== SLC9A3 Sodium/hydrogen exchanger 3, Homo sapiens ==

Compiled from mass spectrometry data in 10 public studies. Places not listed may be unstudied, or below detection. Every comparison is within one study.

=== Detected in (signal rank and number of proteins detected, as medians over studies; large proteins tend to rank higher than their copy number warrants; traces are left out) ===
  enteroids | #2400 of 6300 (1 study)
  jejunal enteroids | #2800 of 6700 (1 study)
  kidney tubulointerstitium | #3000 of 6800 (1 study)
  LS174T cells | #3000 of 6000 (1 study)
  intestinal epithelial cell monolayers | #3100 of 5500 (1 study)
  jejunal mucosa | #3800 of 6400 (1 study)
  jejunal enterocytes | #4000 of 6200 (1 study)
  colon goblet cells | #4300 of 6800 (1 study)
  AsPC-1 cells | #4300 of 6700 (1 study)

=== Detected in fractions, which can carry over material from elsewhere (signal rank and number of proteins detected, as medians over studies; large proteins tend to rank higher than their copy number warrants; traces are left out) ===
  amniotic fluid, extracellular vesicles | #920 of 3400 (1 study)

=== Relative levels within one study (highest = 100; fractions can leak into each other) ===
  A375 cells 100, SK-MEL-1 cells 29, SK-MEL-3 cells 3, RPMI-7951 cells 3, down to SH-4 cells 1

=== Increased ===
  doxycycline-induced CTTN knockdown vs uninduced, in Mel-167 circulating melanoma tumor cell line with doxycycline-inducible CTTN shRNA: 2.3× (n=3)

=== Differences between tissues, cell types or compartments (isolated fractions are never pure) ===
  ductal organoids vs exocrine tissue, in Homo sapiens: quantified only in Ductal organoids (n=2)